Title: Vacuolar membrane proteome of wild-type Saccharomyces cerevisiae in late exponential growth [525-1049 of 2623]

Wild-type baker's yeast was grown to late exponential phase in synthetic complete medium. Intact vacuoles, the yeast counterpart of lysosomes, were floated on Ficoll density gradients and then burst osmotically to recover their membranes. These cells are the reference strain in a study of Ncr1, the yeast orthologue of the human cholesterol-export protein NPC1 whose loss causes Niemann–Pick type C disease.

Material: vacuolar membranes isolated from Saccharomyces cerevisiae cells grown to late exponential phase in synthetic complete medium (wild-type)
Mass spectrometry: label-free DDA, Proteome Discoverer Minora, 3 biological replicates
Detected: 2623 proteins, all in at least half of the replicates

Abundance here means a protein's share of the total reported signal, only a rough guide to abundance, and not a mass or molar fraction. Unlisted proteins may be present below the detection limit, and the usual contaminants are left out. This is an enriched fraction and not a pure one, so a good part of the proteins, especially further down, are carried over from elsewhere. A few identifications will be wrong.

gene	share (ppm)	usual location
ATG15	280	endosome and multivesicular body membrane
PIS1	280	microsome membrane and endoplasmic reticulum
HRD3	280	endoplasmic reticulum
UBC6	280	endoplasmic reticulum
RPL28	280	cytoplasm
FCY2	280	membrane
RER1	270	Golgi
ELO1	270	endoplasmic reticulum
SUR7	270	cell membrane
MTG1	270	mitochondrion
SSH4	270	vacuole and endosome membrane
TPO1	270	cell membrane
KTR6	270	membrane
PTC7	270	mitochondrion
TDH1	270	cytoplasm
ERV41	270	endoplasmic reticulum and Golgi
ERG28	270	endoplasmic reticulum
EMP70	270	endosome membrane and vacuole
TYW1	270	endoplasmic reticulum
MEH1	270	vacuole
OPI3	260	endoplasmic reticulum and mitochondrion
ARB1	260	cytoplasm and nucleus
ILV6	260	mitochondrion
RPL21A	260	cytoplasm
RPS1A	260	cytoplasm
COX26	260	mitochondrion
ALD5	260	mitochondrion
SKN1	260	membrane
ATP18	260	mitochondrion
RPL9A	260	cytoplasm
ACT1	260	cytoplasm and cytoskeleton
TGL5	250	lipid droplet
POM34	250	nucleus and nuclear pore complex
HOC1	250	Golgi
PDA1	250	mitochondrion
ENV7	250	vacuole
YDL180W	250	vacuole
TGL4	250	lipid droplet
HOM6	240	
YCL012C	240	
GTT1	240	endoplasmic reticulum
YIP3	240	Golgi and peroxisome
FMP52	240	mitochondrion
RPA135	240	nucleus and nucleolus
SNC2	240	endomembrane system
GUP1	240	cell membrane and endoplasmic reticulum
MDL2	240	mitochondrion
ATP17	240	mitochondrion
SCP160	240	endoplasmic reticulum and nucleus
PMT6	240	endoplasmic reticulum
TCD1	240	mitochondrion
ATP3	240	mitochondrion
YPL162C	240	vacuole
SIP3	240	endoplasmic reticulum
COX15	230	mitochondrion
VPS34	230	Golgi and endosome membrane
PDR15	230	membrane
ANP1	230	endoplasmic reticulum and Golgi
HEH2	230	nucleus
AIM24	230	mitochondrion
ITR1	230	cell membrane
SEC17	230	membrane
YSP2	230	mitochondrion and endoplasmic reticulum
PMT3	230	endoplasmic reticulum
YCK2	230	cell membrane
SRP101	230	endoplasmic reticulum
NUP188	230	nucleus and nuclear pore complex
GPI13	230	endoplasmic reticulum
ADH3	220	mitochondrion
STE2	220	cell membrane
YPT6	220	cell membrane
FAS2	220	
TIM54	220	mitochondrion
PFA3	220	vacuole
VTH1	220	Golgi and endosome membrane
IDH1	220	mitochondrion
SEC22	220	membrane and endoplasmic reticulum
ATP20	220	mitochondrion
ADE2	220	
YJR124C	220	membrane
TUL1	220	Golgi
TPO2	220	cell membrane
FUI1	220	membrane
PNS1	220	cell membrane
SEC72	220	cytoplasm
ACO2	210	mitochondrion
VMA5	210	vacuole
VOA1	210	vacuole and endoplasmic reticulum
MCX1	210	mitochondrion
SAR1	210	cytoplasmic vesicle and copii-coated vesicle membrane
ALG1	210	endoplasmic reticulum
DBP3	210	nucleus and nucleolus
YMC2	210	mitochondrion
OST5	210	endoplasmic reticulum
POM33	210	endoplasmic reticulum and nucleus
PEX11	210	peroxisome
YPR114W	210	endoplasmic reticulum
OCH1	210	endoplasmic reticulum and Golgi
LAG1	210	endoplasmic reticulum
CDC1	210	membrane
LEU4	210	cytoplasm and mitochondrion
PAM17	210	mitochondrion
CDC48	200	microsome and endoplasmic reticulum
PEX30	200	peroxisome
NUP170	200	nucleus and nuclear pore complex
RPS22B	200	cytoplasm
YEH1	200	lipid droplet and membrane
SPC1	200	endoplasmic reticulum
LSB6	200	cell membrane and vacuole
RPL16A	200	cytoplasm
SEC11	200	endoplasmic reticulum
RAD5	200	cytoplasm and nucleus
RPL26A	200	cytoplasm
SFT1	200	Golgi
VPS33	200	vacuole
VPS68	200	vacuole and mitochondrion
SHR3	200	endoplasmic reticulum
ALG5	200	endoplasmic reticulum
YDL199C	200	membrane
SDH1	200	mitochondrion
VPS41	200	vacuole
LYS4	200	mitochondrion
CBP6	190	mitochondrion
GPI8	190	endoplasmic reticulum
OST6	190	endoplasmic reticulum
CAB5	190	endoplasmic reticulum and mitochondrion
NOP58	190	nucleus and nucleolus
YML020W	190	
SSO1	190	membrane
AAT2	190	cytoplasm and peroxisome
LYS12	190	mitochondrion
COX5B	190	mitochondrion
AAT1	190	mitochondrion
OSW7	190	
MNS1	190	endoplasmic reticulum
LIP1	190	endoplasmic reticulum
HEM14	190	mitochondrion
RET1	190	nucleus
RPS7B	180	cytoplasm and nucleus
CHS1	180	cell membrane
ORM2	180	endoplasmic reticulum
NUP192	180	nucleus and nuclear pore complex
EMA19	180	endoplasmic reticulum
ANT1	180	peroxisome
SBH1	180	endoplasmic reticulum
ATM1	180	mitochondrion
SAY1	180	endoplasmic reticulum
SKI2	180	cytoplasm
OM45	180	mitochondrion
YRA1	180	nucleus
PGI1	180	cytoplasm and cytosol
MPS3	180	nucleus and cytoplasm
SCJ1	180	endoplasmic reticulum
RPS24A	180	cytoplasm
SFK1	180	cell membrane
LAC1	180	endoplasmic reticulum
ERG25	180	endoplasmic reticulum
UTP20	180	cytoplasm and nucleus
KRE33	180	nucleus and nucleolus
IRC22	180	endoplasmic reticulum
NUC1	170	mitochondrion
NSG1	170	endoplasmic reticulum
YPR003C	170	endoplasmic reticulum
DID2	170	endosome membrane and endomembrane system
SDH3	170	mitochondrion
IKI3	170	cytoplasm and nucleus
HNM1	170	membrane
LEU9	170	mitochondrion
YLH47	170	mitochondrion
YPR147C	170	lipid droplet and membrane
YRF1-5	170	
SED4	170	endoplasmic reticulum and Golgi
LSC2	170	mitochondrion
STE18	170	membrane
DSC3	170	endoplasmic reticulum
DIP5	170	membrane
GPD2	170	cytoplasm and mitochondrion
RER2	170	endoplasmic reticulum
TAZ1	170	mitochondrion
MRL1	170	Golgi and endosome membrane
YIM1	170	lipid droplet and mitochondrion
GLT1	170	
CSF1	160	cell membrane and endoplasmic reticulum
RVB1	160	nucleus
CHC1	160	cytoplasmic vesicle membrane and membrane
TSC3	160	endoplasmic reticulum
PHO87	160	membrane
VPS16	160	cytoplasm and vacuole
AHP1	160	cytoplasm
GRX7	160	
NOG1	160	nucleus and nucleolus
CIR1	160	mitochondrion
YEH2	160	cell membrane
GCD6	160	cytoplasm and cytosol
SEC20	160	endoplasmic reticulum
SSA4	160	cytoplasm
ERG24	160	membrane
RFC5	160	nucleus
GPI11	160	endoplasmic reticulum
RHO2	160	cell membrane
ALD6	160	cytoplasm
RPL14A	160	cytoplasm
MPD2	160	endoplasmic reticulum
TRM1	150	mitochondrion and nucleus
YPS1	150	cell membrane
VPS35	150	membrane
RGA1	150	
PTH2	150	cytoplasm
MGR3	150	mitochondrion
SHM2	150	cytoplasm
TIM11	150	mitochondrion
SHO1	150	cell membrane and bud
KTR7	150	membrane
STT4	150	
KEX1	150	Golgi
YBL029C-A	150	cell membrane
AIM45	150	mitochondrion
MET6	150	
LDH1	150	lipid droplet
CYB5	150	endoplasmic reticulum and microsome membrane
FMP10	150	mitochondrion
PAM16	150	mitochondrion
NBR9	150	cytoplasm
ZEO1	150	cell membrane
GPA2	150	cell membrane
TIP20	150	endoplasmic reticulum
CWP1	150	secreted and cell wall
YIF1	150	endoplasmic reticulum and Golgi
VLD1	150	vacuole
LIP5	140	mitochondrion
COX20	140	mitochondrion
SEC24	140	cytoplasm and cytoplasmic vesicle
UTH1	140	mitochondrion and secreted
PRE3	140	cytoplasm and nucleus
SAM3	140	membrane and endoplasmic reticulum
TCM62	140	mitochondrion
ERG29	140	endoplasmic reticulum
NOG2	140	nucleus and nucleolus
SEA4	140	cytoplasm and vacuole
YGR026W	140	cell membrane
MDL1	140	mitochondrion
SLN1	140	cell membrane
FMP25	140	mitochondrion
VAC7	140	vacuole
PRX1	140	mitochondrion
LSC1	140	mitochondrion
HSP78	140	mitochondrion
PST2	140	secreted
EMC2	140	endoplasmic reticulum
DGA1	140	lipid droplet and endoplasmic reticulum
NUG1	140	nucleus
FUM1	140	mitochondrion and cytoplasm
YJU3	140	lipid droplet and cytoplasm
HIP1	140	membrane
RIM2	140	mitochondrion
CIT1	140	mitochondrion
ECM32	140	cytoplasm
CCW14	140	secreted and cell wall
SEC23	130	cytoplasmic vesicle and copii-coated vesicle membrane
RPL31A	130	cytoplasm
SOP4	130	endoplasmic reticulum
UBA4	130	cytoplasm and cytosol
BAP3	130	membrane
YEL043W	130	
HSV2	130	endosome membrane and prevacuolar compartment membrane
HEM15	130	mitochondrion
MIC26	130	mitochondrion
RBD2	130	Golgi
GTT3	130	nucleus
YFR006W	130	membrane
MRX9	130	mitochondrion
NIC96	130	nucleus and nuclear pore complex
ALA1	130	cytoplasm and mitochondrion
CBP3	130	mitochondrion
MRPL8	130	mitochondrion
RAS1	130	cell membrane
RPL32	130	cytoplasm
RPS7A	130	cytoplasm and nucleus
SCO1	130	mitochondrion
NTH2	130	
MMF1	130	mitochondrion
ENO1	130	cytoplasm
RPA190	130	nucleus and nucleolus
SIS1	130	cytoplasm and nucleus
NSG2	130	endoplasmic reticulum
AVT4	130	vacuole
SDH2	130	mitochondrion
VPS30	120	endosome membrane and vacuole
GSP1	120	nucleus
SEC26	120	cytoplasm and Golgi
CWH41	120	endoplasmic reticulum
CDC3	120	membrane and bud neck
RHO5	120	membrane and mitochondrion
MDH1	120	mitochondrion
YDR476C	120	endoplasmic reticulum
NAM9	120	mitochondrion
LAM1	120	mitochondrion and endoplasmic reticulum
CSR1	120	cytoplasm and microsome
FPS1	120	membrane
MYO5	120	cytoplasm and cytoskeleton
NNF2	120	endoplasmic reticulum
LCB3	120	endoplasmic reticulum
BOS1	120	Golgi and endoplasmic reticulum
YLR225C	120	cytoplasm
TIM21	120	mitochondrion
SAH1	120	
BET1	120	Golgi and endoplasmic reticulum
TEF4	120	cytoplasm
VPH2	120	endoplasmic reticulum
FZO1	120	mitochondrion
ECM3	120	endoplasmic reticulum
GCD11	120	cytoplasm and cytosol
BAP2	120	cell membrane
MDJ2	120	mitochondrion
RTC5	120	cytoplasm
IDP2	120	cytoplasm
CUE1	120	endoplasmic reticulum
GNT1	120	Golgi and vacuole
ALG6	120	endoplasmic reticulum
SNC1	120	endomembrane system
STE6	120	membrane
THI7	120	membrane
MMM1	120	endoplasmic reticulum
COP1	120	cytoplasm and Golgi
RPS26B	120	cytoplasm
SCO2	110	mitochondrion
PHO84	110	cell membrane and vacuole
MDJ1	110	mitochondrion
ABF2	110	mitochondrion and nucleus
MRP13	110	mitochondrion
ILS1	110	cytoplasm
IKS1	110	
TRA1	110	nucleus
ICE2	110	endoplasmic reticulum
DBF2	110	cytoplasm and cytoskeleton
FMN1	110	microsome and mitochondrion
MRPL4	110	mitochondrion
CBF5	110	nucleus and nucleolus
XRN1	110	cytoplasm and perinuclear region
MRX4	110	mitochondrion
SRP54	110	cytoplasm and endoplasmic reticulum
PEX25	110	peroxisome
RPP0	110	cytoplasm
ECM14	110	vacuole and secreted
WHI3	110	
YPR098C	110	mitochondrion
ERP3	110	endoplasmic reticulum
TIF4631	110	cytoplasm and p-body
MRPL38	110	mitochondrion
BMH1	110	
ADR1	110	nucleus
RTN2	110	endoplasmic reticulum
RPL1A	110	cytoplasm
HIS1	100	cytoplasm
OM14	100	mitochondrion
PTC5	100	mitochondrion
AIM36	100	mitochondrion
LPL1	100	lipid droplet and membrane
TOM5	100	mitochondrion
BPH1	100	cytoplasm and membrane
KRE9	100	secreted and cell wall
HFL1	100	vacuole
KAP123	100	cytoplasm and nucleus
ROT2	100	endoplasmic reticulum
DCK1	100	cytoplasm and mitochondrion
CEF1	100	cytoplasm and nucleus
IRA1	100	cytoplasm
YKL063C	100	
EMC3	100	endoplasmic reticulum
YNL320W	100	mitochondrion
COS9	100	membrane
MRP7	100	mitochondrion
ADE13	100	
RCF1	99	mitochondrion
PRE10	99	cytoplasm and nucleus
EPT1	99	Golgi
FET4	99	membrane
CNE1	98	endoplasmic reticulum
BRR2	98	nucleus
MRPL23	97	mitochondrion
SSE1	97	cytoplasm
RPL34B	97	cytoplasm
HEM1	96	mitochondrion
UBP1	96	
GRS1	96	cytoplasm and mitochondrion
PEX13	96	peroxisome
MSC2	96	endoplasmic reticulum and nucleus
CPR4	96	membrane
KTD1	95	vacuole and Golgi
NAT2	95	cytoplasm
RPS19A	94	cytoplasm
SUP45	94	cytoplasm
NAB6	93	cytoplasm
ADE17	93	cytoplasm and cytosol
ADE6	93	cytoplasm
MRPS35	93	mitochondrion
DSL1	93	endoplasmic reticulum
GAP1	93	cell membrane and endoplasmic reticulum
YIP4	93	Golgi
ARE2	92	endoplasmic reticulum
PRI2	92	
LNP1	92	endoplasmic reticulum
ASI3	92	nucleus
SCS3	91	endoplasmic reticulum
ODC1	91	mitochondrion
SSQ1	91	mitochondrion
GAB1	91	endoplasmic reticulum
MNL2	91	endoplasmic reticulum
REB1	90	nucleus
PPA2	90	mitochondrion
PHS1	90	endoplasmic reticulum and vacuole
PNT1	90	mitochondrion
ARO1	90	cytoplasm
PEP12	89	membrane
CHS2	89	membrane
QCR8	89	mitochondrion
CCC2	89	Golgi
SEC27	89	cytoplasm and Golgi
AIM9	89	mitochondrion
AGP2	88	membrane
PTR2	88	membrane
DCR2	88	cytoplasm
GPI1	88	membrane
IML1	88	vacuole
FLC1	88	endoplasmic reticulum
SPO14	88	
LAS21	88	endoplasmic reticulum
NCA2	88	mitochondrion
SLH1	87	cytoplasm and cytosol
TKL1	87	
PHO90	87	membrane
COX9	87	mitochondrion
GDT1	86	Golgi
ATG8	86	cytoplasmic vesicle and cvt vesicle membrane
RPL39	86	cytoplasm
PTM1	85	Golgi and early endosome membrane
CDC50	85	Golgi and late endosome membrane
TMS1	85	membrane
ALG8	85	endoplasmic reticulum
GIN4	85	cytoplasm and bud neck
ALR1	85	cell membrane
CYM1	84	mitochondrion
RFT1	84	endoplasmic reticulum
OXA1	84	mitochondrion
IML2	84	cytoplasm and nucleus
MOB2	84	nucleus and cytoplasm
RIP1	84	mitochondrion
IRA2	83	cytoplasm
MTC5	82	vacuole
PMT7	82	endoplasmic reticulum
AGP1	82	cell membrane
GPI10	81	endoplasmic reticulum
COX11	81	mitochondrion
OPT1	81	cell membrane
DGK1	80	endoplasmic reticulum and nucleus
SEC5	80	
YNL046W	80	endoplasmic reticulum
FAA3	80	cell membrane
TMN3	80	Golgi
TDH2	80	cytoplasm
RPN3	79	
PRM8	79	membrane and endoplasmic reticulum
VPS70	79	membrane
YOR389W	79	secreted
YCR043C	79	
ILM1	79	endoplasmic reticulum
CIR2	78	mitochondrion
DFG5	78	cell membrane
YPK1	78	cytoplasm and cell membrane
MNT3	77	Golgi
EOS1	77	endoplasmic reticulum
SEC21	77	cytoplasm and Golgi
IRE1	77	endoplasmic reticulum
TY1B-DR4	77	cytoplasm and nucleus
YDL157C	77	mitochondrion
RPC40	77	nucleus and nucleolus
IPP1	76	cytoplasm
YDC1	76	endoplasmic reticulum
VAR1	76	mitochondrion
RPL25	76	cytoplasm
MIA40	76	mitochondrion
COQ1	76	mitochondrion
CAF120	75	cytoplasm and nucleus
FAB1	75	vacuole and endosome membrane
OYE2	75	cytoplasm and nucleus
CPP1	75	cell membrane
ADE57	75	cytoplasm
AXL1	75	bud neck
PEX3	75	peroxisome
AGC1	74	mitochondrion
CDC10	74	membrane and bud neck
UIP3	74	nucleus and cell membrane
DNF3	74	Golgi and endosome membrane
YSC83	74	mitochondrion
BIG1	74	endoplasmic reticulum
PEX2	74	peroxisome
EFR3	73	
YGR250C	72	
UTP6	72	nucleus and nucleolus
DIE2	72	endoplasmic reticulum
ARP2	72	cytoplasm and cytoskeleton
MRPS8	72	mitochondrion
SSZ1	72	cytoplasm
RPS27B	72	cytoplasm
PEX17	71	peroxisome
FLC2	71	endoplasmic reticulum
RPS16B	71	cytoplasm
NHP2	71	nucleus and nucleolus
SLY41	70	membrane
YNR040W	70	
YUR1	70	Golgi
GDI1	70	cytoplasm
YLR326W	70	membrane
COS8	70	membrane
NUR1	70	nucleus
MIC12	70	mitochondrion
TOP2	70	nucleus
TAO3	69	
OMS1	69	mitochondrion
MHR1	69	nucleus and mitochondrion
NEW1	69	cytoplasm and nucleus
CYT2	69	mitochondrion
GND1	69	cytoplasm
RSP5	69	cytoplasm and nucleus
PBP1	69	cytoplasm and nucleus